== C6 Complement component C6 in Mus musculus ==

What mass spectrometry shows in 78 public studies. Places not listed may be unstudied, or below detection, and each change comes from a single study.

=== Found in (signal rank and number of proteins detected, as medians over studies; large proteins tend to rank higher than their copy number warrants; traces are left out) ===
- synovial fluid: rank 68 of 2000 (1 study)
- afferent mesenteric lymph: rank 100 of 330 (1 study)
- efferent mesenteric lymph: rank 120 of 350 (1 study)
- blood plasma: rank 200 of 700 (6 studies, 95 to 320)
- bronchoalveolar lavage fluid: rank 130 of 250 (2 studies, 86 to 180)
- cerebrospinal fluid: rank 470 of 1900 (4 studies, 170 to 690)
- blood plasma (Mus musculus with Candida albicans): rank 300 of 450 (1 study)
- left atrium: rank 1600 of 5500 (1 study)
- right atrium: rank 1600 of 5500 (1 study)
- adipose tissue: rank 1800 of 6500 (1 study)
- type II pneumocytes: rank 910 of 1600 (1 study)
- blood myeloid cells: rank 1900 of 6000 (1 study)
- visceral adipose tissue: rank 2500 of 8700 (1 study)
- subcutaneous adipose tissue: rank 2600 of 8700 (1 study)
- liver: rank 2100 of 5400 (32 studies, middle half 1700 to 2700)
- lung: rank 2400 of 7000 (7 studies, 1500 to 3500)
- bloodstream-form parasites (Trypanosoma brucei brucei with Mus musculus): rank 2100 of 5300 (1 study)
- gonadal adipose tissue: rank 2300 of 6400 (1 study)
- right ventricle: rank 2100 of 5100 (1 study)
- subcutaneous white adipose tissue: rank 2400 of 6100 (1 study)
- skin: rank 1600 of 2600 (1 study)
- heart: rank 2500 of 4500 (8 studies, middle half 2100 to 2700)
- brown adipose tissue: rank 3000 of 6300 (2 studies, 2800 to 3200)
- kidney: rank 3700 of 8200 (2 studies, 2900 to 4600)
- skeletal muscle: rank 2500 of 3600 (1 study)
- splenic red pulp macrophages: rank 3400 of 6400 (1 study)
- thoracic aorta: rank 3900 of 7900 (1 study)
- bone marrow: rank 4100 of 7600 (2 studies, 3300 to 4800)
- glomeruli: rank 4700 of 9700 (1 study)
- spleen: rank 4300 of 7600 (2 studies, 3700 to 4900)
- colon: rank 4900 of 7500 (1 study)
- brain: rank 5200 of 8300 (2 studies, 4100 to 6300)
- pancreas: rank 5100 of 7900 (1 study)

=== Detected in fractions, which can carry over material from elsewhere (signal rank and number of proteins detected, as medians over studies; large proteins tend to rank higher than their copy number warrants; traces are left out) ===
- blood serum, depleted of abundant proteins: rank 120 of 570 (1 study)
- blood serum, HDL: rank 160 of 610 (1 study)
- liver, post-nuclear supernatant: rank 1000 of 3800 (1 study)

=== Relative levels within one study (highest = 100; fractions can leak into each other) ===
- liver 100, kidney 53, brain 27
- liver 100, kidney 45, brain 21
- subcutaneous white adipose tissue 100, gonadal adipose tissue 97, skeletal muscle 92, liver 90, down to brain 17

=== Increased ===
- blood plasma of male C57BL/6J mice; endurance exercise vs no exercise, both on a high-fat diet: 1.5-fold (n=11)
- blood plasma of C57BL/6 (Black) mice; 12 days after Trypanosoma brucei brucei infection vs before infection, in control Black mice: 2.7-fold (n=3)
- brain of C57BL/6J mice; 4 weeks vs 1 week of age: 8.3-fold (n=9)
- isolated glomeruli of mice; anti-THSD7A IgG vs control IgG, in wild-type mice: 3.1-fold (n=7)
- livers of adult female mice after 24 h fasting; hepatocyte Tsc1 knockout with RagA GTP vs wild type: 2.3-fold (n=4)
- pancreas of mice; cerulein-induced acute pancreatitis vs sham: 2.8-fold (n=6)
- spleen of C57BL/6J mice; 4 weeks vs 1 week of age: 1.9-fold (n=10)

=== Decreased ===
- blood serum of adult male C57BL/6JCrl mice; adenine-induced chronic kidney disease vs control diet, both vehicle-treated: 5.6-fold (n=5)
- tibial bone marrow of adult male C57BL/6JCrl mice; adenine-induced chronic kidney disease vs control diet, both vehicle-treated: 2.3-fold (n=5)
- tibial cortical bone of adult male C57BL/6JCrl mice with bone marrow removed; adenine-induced chronic kidney disease vs control diet, both vehicle-treated: 2.6-fold (n=5)
- NP-40 soluble fraction of left ventricles of 14-17 week old mice; Rbm20 P635L knock-in vs wild type: 2.2-fold (n=6)
- primary hepatocytes isolated from mouse liver, cultured; Lrrc58 siRNA B vs scramble siRNA: 1.4-fold (n=5)
- liver tissue of adult male C57BL/6N mice on a chow diet; IMT vs vehicle, both on a chow diet: 1.6-fold (n=3)
- liver of mice; high-fat diet vs low-fat diet: 1.6-fold (n=5)
- liver of mice; high-fat diet vs normal chow diet: 1.9-fold (n=8)
- white adipose tissue of mice; 5% protein vs 20% protein diet, both high-carbohydrate, wild type: 2-fold (n=4)

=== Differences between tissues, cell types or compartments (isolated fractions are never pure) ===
- Mus musculus; kidney vs brain: 2-fold higher (n=2)
- Mus musculus; kidney vs brain: 2.1-fold higher (n=2)
- Mus musculus nuclear extract; kidney vs liver, ZT4: 2.6-fold higher (n=3)
- hepatocytes sorted by CD73 and E-cadherin from mouse liver; lobule layer 8 vs lobule layer 1: 8.7-fold lower (n=5)
- Mus musculus; liver vs brain: 3.8-fold higher (n=2)
- Mus musculus; liver vs brain: 4.6-fold higher (n=2)
- Mus musculus nuclear extract; lung vs liver, ZT7: 1.7-fold higher (n=3)
- heart tissue of mice; right atrium vs right ventricle: 2-fold higher (n=3)